Title: COL22A1 Collagen alpha-1(XXII) chain in Homo sapiens

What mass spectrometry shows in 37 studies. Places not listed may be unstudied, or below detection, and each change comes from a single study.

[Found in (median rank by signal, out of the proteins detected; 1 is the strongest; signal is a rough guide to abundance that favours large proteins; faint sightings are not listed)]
* dentin — no. 17 of 120 (1 study)
* tooth dentine — no. 53 of 120 (1 study)
* vertebral bone — no. 140 of 360 (1 study)
* skull — no. 1100 of 4200 (2 studies, 700 to 1500)
* epiretinal membrane — no. 610 of 1200 (1 study)
* NT2-D1 cells — no. 1400 of 4800 (1 study)
* induced hepatocytes — no. 1800 of 5900 (1 study)
* Mast97 cells — no. 2300 of 8700 (1 study)
* MAST109 cells — no. 2300 of 8700 (1 study)
* KCNR cells — no. 2700 of 8700 (1 study)
* skull bone marrow — no. 1900 of 4300 (1 study)
* articular cartilage — no. 1800 of 3800 (2 studies, 100 to 3500)
* metastatic pancreatic ductal adenocarcinoma tumor — no. 2600 of 7000 (1 study)
* lung tumor — no. 3300 of 6800 (2 studies, 2200 to 4300)
* iPSC-derived cardiac cells — no. 3300 of 6800 (1 study)
* cerebral organoids — no. 3200 of 6100 (1 study)
* iPSC-derived cardiomyocytes — no. 4300 of 11000 (1 study)
* DKFZ-BT40 cells — no. 3100 of 5600 (1 study)
* embryoid bodies — no. 4300 of 9000 (1 study)
* COR-L24 cells — no. 4700 of 8500 (1 study)
* Calu-3 cells (Homo sapiens with Severe acute respiratory syndrome coronavirus 2) — no. 4600 of 7500 (2 studies, 4300 to 4900)
* pancreatic neuroendocrine neoplasm — no. 4600 of 7000 (1 study)
* cardiac organoids — no. 4600 of 6600 (1 study)
* head and neck squamous cell carcinoma tumor — no. 5900 of 9200 (1 study)
* foreskin fibroblasts — no. 6000 of 9000 (1 study)
* iPSC-derived dopaminergic neurons — no. 6100 of 8800 (1 study)
* Merkel cell carcinoma xenograft tumor (Homo sapiens with Mus musculus) — no. 7200 of 11000 (1 study)

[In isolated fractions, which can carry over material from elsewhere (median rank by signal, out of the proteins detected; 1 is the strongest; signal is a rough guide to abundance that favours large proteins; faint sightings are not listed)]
* HCC4018 cells, culture medium — no. 180 of 1500 (1 study)
* iPSC-derived cardiomyocytes, culture medium — no. 260 of 1500 (1 study)
* iPSC-derived astrocytes, culture medium — no. 660 of 3100 (1 study)
* HBEC34-KT cells, culture medium — no. 960 of 5000 (1 study)
* foreskin fibroblasts, cytoplasm — no. 1700 of 5900 (1 study)

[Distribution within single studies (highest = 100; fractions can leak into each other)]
* embryoid bodies 100, foreskin fibroblasts 47, embryonic stem cells 34

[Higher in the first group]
* human Calu-3 lung adenocarcinoma cells | ancestral SARS-CoV-2 (7 days) vs UV-inactivated ancestral virus | 1.4× (n=3)
* human Calu-3 lung adenocarcinoma cells | ancestral SARS-CoV-2 (7 days) vs not infected | 1.4× (n=3)
* conditioned basal media from primary human coronary artery smooth muscle cells | wild-type anastellin (30 µM, 24 h) vs untreated | 2.1× (n=3)
* embryoid bodies differentiated from human H9 embryonic stem cells vs human H9 embryonic stem cells | embryoid body differentiation vs undifferentiated stem cells | 2.9× (n=3)
* embryoid bodies differentiated from human HS980 embryonic stem cells vs human HS980 embryonic stem cells | embryoid body differentiation vs undifferentiated stem cells | 4× (n=3)
* H9 human embryonic stem cells differentiating into induced neurons by NGN2 induction | day 1 vs day 0 of neuronal differentiation | 1.4× (n=2)
* H9 human embryonic stem cells differentiating into induced neurons by NGN2 induction | day 2 vs day 0 of neuronal differentiation | 2× (n=2)
* human Ff-I01 iPSCs differentiated into hepatocyte-like cells in 2D culture | day 4 of differentiation vs day 0 iPSCs | 2× (n=2)
* human Ff-I01 iPSCs differentiated into hepatocyte-like cells in 2D culture | day 7 of differentiation vs day 0 iPSCs | 4.6× (n=3)
* human Ff-I01 iPSCs differentiated into hepatocyte-like cells in 2D culture | day 9 of differentiation vs day 0 iPSCs | 2.7× (n=3)
* human Ff-I01 iPSCs differentiated into hepatocyte-like cells in 2D culture | day 11 of differentiation vs day 0 iPSCs | 4.2× (n=3)
* human Ff-I01 iPSCs differentiated into hepatocyte-like cells in 2D culture | day 13 of differentiation vs day 0 iPSCs | 3.2× (n=3)
* early-stage non-small cell lung cancer tumours | squamous cell carcinoma vs adenocarcinoma | 1.3× (n=32)
* human ReNcell neural stem cells differentiated into neurons | day 3 vs day 0 of neuronal induction, 2D culture | 1.8× (n=2)

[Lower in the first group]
* induced hepatocytes differentiated from human iPSCs in culture vs human induced pluripotent stem cells | induced hepatocytes vs iPSCs, both control | 1.6× (n=5)
* H9 human embryonic stem cells differentiating into induced neurons by NGN2 induction | day 6 vs day 0 of neuronal differentiation | 1.3× (n=2)
* H9 human embryonic stem cells differentiating into induced neurons by NGN2 induction | day 8 vs day 0 of neuronal differentiation | 1.7× (n=2)
* H9 human embryonic stem cells differentiating into induced neurons by NGN2 induction | day 10 vs day 0 of neuronal differentiation | 1.9× (n=2)
* H9 human embryonic stem cells differentiating into induced neurons by NGN2 induction | day 12 vs day 0 of neuronal differentiation | 2× (n=2)
* culture medium of human kidney PDGFRβ+ mesenchymal cells | TGF-β1 (48 h) vs untreated | 1.4× (n=3)
* culture medium of human kidney PDGFRβ+ mesenchymal cells | TGF-β1 (96 h) vs untreated | 1.8× (n=3)

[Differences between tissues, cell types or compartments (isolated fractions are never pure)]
* Homo sapiens foreskin fibroblasts | nuclear vs cytoplasmic fraction, mock-infected | 1.9× lower (n=3)